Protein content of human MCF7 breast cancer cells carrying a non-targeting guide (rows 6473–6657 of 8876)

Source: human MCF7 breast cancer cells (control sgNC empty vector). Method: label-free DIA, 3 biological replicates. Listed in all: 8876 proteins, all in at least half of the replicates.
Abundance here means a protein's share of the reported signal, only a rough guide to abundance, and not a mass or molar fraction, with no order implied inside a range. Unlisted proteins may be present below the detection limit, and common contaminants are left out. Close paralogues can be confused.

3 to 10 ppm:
gene	protein
ABTB3	Ankyrin repeat- and BTB/POZ domain-containing protein 3
ACAD11	Acyl-CoA dehydrogenase family member 11
AHCYL2	Adenosylhomocysteinase 3
AKAP17A	A-kinase anchor protein 17A
ALS2	Alsin
ANKIB1	Ankyrin repeat and IBR domain-containing protein 1
ANXA3	Annexin A3
ATF6B	Cyclic AMP-dependent transcription factor ATF-6 beta
ATG4B	Cysteine protease ATG4B
ATL1	ATL1 zinc finger protein
ATM	Serine-protein kinase ATM
B3GALT6	Beta-1,3-galactosyltransferase 6
B4GALT5	Beta-1,4-galactosyltransferase 5
B4GALT7	Beta-1,4-galactosyltransferase 7
BHLHE40	Class E basic helix-loop-helix protein 40
BLM	RecQ-like DNA helicase BLM
BLOC1S6	Biogenesis of lysosome-related organelles complex 1 subunit 6
BRPF3	Bromodomain and PHD finger-containing protein 3
BTBD2	BTB/POZ domain-containing protein 2
C5orf24	UPF0461 protein C5orf24
C7orf25	UPF0415 protein C7orf25
CADM1	Cell adhesion molecule 1
CARMIL2	Capping protein, Arp2/3 and myosin-I linker protein 2
CASP9	Caspase-9
CBARP	Voltage-dependent calcium channel beta subunit-associated regulatory protein
CCDC137	Coiled-coil domain-containing protein 137
CDAN1	Codanin-1
CDCA5	Sororin
CEBPZOS	Protein CEBPZOS
CENPH	Centromere protein H
CEP85	Centrosomal protein of 85 kDa
CHM	Rab proteins geranylgeranyltransferase component A 1
CHST14	Carbohydrate sulfotransferase 14
CLCN3	H(+)/Cl(-) exchange transporter 3
CNKSR3	Connector enhancer of kinase suppressor of ras 3
COA5	Cytochrome c oxidase assembly factor 5
CRTC3	CREB-regulated transcription coactivator 3
CSGALNACT2	Chondroitin sulfate N-acetylgalactosaminyltransferase 2
CTSV	Cathepsin L2
CUL9	Cullin-9
DDX19B	ATP-dependent RNA helicase DDX19B
DENND11	DENN domain-containing protein 11
DIS3L	DIS3-like exonuclease 1
DNAAF2	Protein kintoun
DPY19L1	Protein C-mannosyl-transferase DPY19L1
DPYSL4	Dihydropyrimidinase-related protein 4
DYNC2LI1	Cytoplasmic dynein 2 light intermediate chain 1
DYNLL2	Dynein light chain 2, cytoplasmic
EDEM2	ER degradation-enhancing alpha-mannosidase-like protein 2
EEIG2	EEIG family member 2
EID2	EP300-interacting inhibitor of differentiation 2
EIF4EBP2	Eukaryotic translation initiation factor 4E-binding protein 2
EPHB2	Ephrin type-B receptor 2
ETFRF1	Electron transfer flavoprotein regulatory factor 1
FAM118A	Protein FAM118A
FBXO30	F-box only protein 30
FER	Tyrosine-protein kinase Fer
GBP2	Guanylate-binding protein 2
GDPGP1	GDP-D-glucose phosphorylase 1
GFRalpha-1	GDNF receptor alpha 1e
GLI4	Zinc finger protein GLI4
GLIPR2	Golgi-associated plant pathogenesis-related protein 1
GLMP	Glycosylated lysosomal membrane protein
GNPAT	Dihydroxyacetone phosphate acyltransferase
GPBP1	Vasculin
GRIP1	Glutamate receptor-interacting protein 1
GTF3C6	General transcription factor 3C polypeptide 6
HEATR3	HEAT repeat-containing protein 3
HECTD4	Probable E3 ubiquitin-protein ligase HECTD4
HELB	DNA helicase B
HIRIP3	HIRA-interacting protein 3
HSD3B7	3 beta-hydroxysteroid dehydrogenase type 7
ICE2	Little elongation complex subunit 2
IL1RAP	Interleukin-1 receptor accessory protein
INO80B	INO80 complex subunit B
IRF2	Interferon regulatory factor 2
ITFG2	KICSTOR complex protein ITFG2
KANK2	KN motif and ankyrin repeat domain-containing protein 2
KAT14	Cysteine-rich protein 2-binding protein
KBTBD7	Kelch repeat and BTB domain-containing protein 7
KHNYN	Protein KHNYN
KIF18B	Kinesin-like protein KIF18B
KRAS	GTPase KRas
LIMK1	LIM domain kinase 1
LINGO1	Leucine-rich repeat and immunoglobulin-like domain-containing nogo receptor-interacting protein 1
LNX2	Ligand of Numb protein X 2
LRG1	Leucine-rich alpha-2-glycoprotein
LRRC20	Leucine-rich repeat-containing protein 20
MAML1	Mastermind-like protein 1
MAPK11	Mitogen-activated protein kinase 11
MAPK12	Mitogen-activated protein kinase 12
MBTPS2	Membrane-bound transcription factor site-2 protease
MCL1	Induced myeloid leukemia cell differentiation protein Mcl-1
METTL18	Histidine protein methyltransferase 1 homolog
METTL5	rRNA N(6)-adenosine-methyltransferase METTL5
METTL6	tRNA N(3)-cytidine methyltransferase METTL6
MPND	MPN domain-containing protein
MSL1	Male-specific lethal 1 homolog
MSX2	Homeobox protein MSX-2
NARF	Nuclear prelamin A recognition factor
NES	Nestin
NFATC2	Nuclear factor of activated T-cells, cytoplasmic 2
NKAPD1	Uncharacterized protein NKAPD1
NPAT	Protein NPAT
NSRP1	Nuclear speckle splicing regulatory protein 1
NSUN6	tRNA (cytosine(72)-C(5))-methyltransferase NSUN6
NT5C3B	7-methylguanosine phosphate-specific 5'-nucleotidase
NUDT15	Nucleotide triphosphate diphosphatase NUDT15
OVOL2	Transcription factor Ovo-like 2
PARP2	Poly [ADP-ribose] polymerase 2
PCDH1	Protocadherin-1
PEAK1	Inactive tyrosine-protein kinase PEAK1
PER2	Period circadian protein homolog 2
POLR2D	DNA-directed RNA polymerase II subunit RPB4
POMT1	Protein O-mannosyl-transferase 1
PRADC1	Protease-associated domain-containing protein 1
PUS10	tRNA pseudouridine synthase Pus10
PWWP2A	PWWP domain-containing protein 2A
RAB3IL1	Guanine nucleotide exchange factor for Rab-3A
RCOR3	REST corepressor 3
RHBDF1	Inactive rhomboid protein 1
RNF223	RING finger protein 223
RPL22L1	Ribosomal protein eL22-like
RPS6KC1	Ribosomal protein S6 kinase delta-1
RSPRY1	RING finger and SPRY domain-containing protein 1
RUNDC1	RUN domain-containing protein 1
S1PR3	Sphingosine 1-phosphate receptor 3
SAMD8	Sphingomyelin synthase-related protein 1
SASH1	SAM and SH3 domain-containing protein 1
SELENOH	Selenoprotein H
SERINC1	Serine incorporator 1
SIK3	Serine/threonine-protein kinase SIK3
SLC20A1	Sodium-dependent phosphate transporter 1
SLC25A40	Mitochondrial glutathione transporter SLC25A40
SNAPC1	snRNA-activating protein complex subunit 1
SNX15	Sorting nexin-15
SNX19	Sorting nexin-19
SP110	Sp110 nuclear body protein
SPAG5	Sperm-associated antigen 5
STAMBPL1	AMSH-like protease
STX3	Syntaxin-3
SUPT3H	Transcription initiation protein SPT3 homolog
SUSD5	Sushi domain-containing protein 5
SYBU	Syntabulin
TAF11	Transcription initiation factor TFIID subunit 11
TAF5L	TAF5-like RNA polymerase II p300/CBP-associated factor-associated factor 65 kDa subunit 5L
TBC1D12	TBC1 domain family member 12
TBC1D22B	TBC1 domain family member 22B
TBCK	TBC domain-containing protein kinase-like protein
TCTN2	Tectonic-2
TDRD7	Tudor domain-containing protein 7
TEAD3	Transcriptional enhancer factor TEF-5
TECPR2	Tectonin beta-propeller repeat-containing protein 2
TENT2	Poly(A) RNA polymerase GLD2
THAP11	THAP domain-containing protein 11
TMEM184A	Transmembrane protein 184A
TNRC6A	Trinucleotide repeat-containing gene 6A protein
TOP1MT	DNA topoisomerase I, mitochondrial
TRA2B	Transformer-2 protein homolog beta
TRAF4	TNF receptor-associated factor 4
TRAPPC13	Trafficking protein particle complex subunit 13
TRMT61A	tRNA (adenine(58)-N(1))-methyltransferase catalytic subunit TRMT61A
TTC9C	Tetratricopeptide repeat protein 9C
UBE2J2	Ubiquitin-conjugating enzyme E2 J2
UFSP1	Ufm1-specific protease 1
ULBP2	UL16-binding protein 2
ULBP3	UL16-binding protein 3
VPS13D	Intermembrane lipid transfer protein VPS13D
WDFY3	WD repeat and FYVE domain-containing protein 3
WDR54	WD repeat-containing protein 54
WWP1	NEDD4-like E3 ubiquitin-protein ligase WWP1
YAE1	Protein YAE1 homolog
YBEY	Endoribonuclease YbeY
YTHDC2	3'-5' RNA helicase YTHDC2
ZBTB40	Zinc finger and BTB domain-containing protein 40
ZFAND5	AN1-type zinc finger protein 5
ZKSCAN8	Zinc finger protein with KRAB and SCAN domains 8
ZNF277	Zinc finger protein 277
ZNF507	Zinc finger protein 507
ZNF579	Zinc finger protein 579
ZNF581	Zinc finger protein 581
ZNF618	Zinc finger protein 618
ZNF639	Zinc finger protein 639
ZNF654	Zinc finger protein 654
ZYG11B	Protein zyg-11 homolog B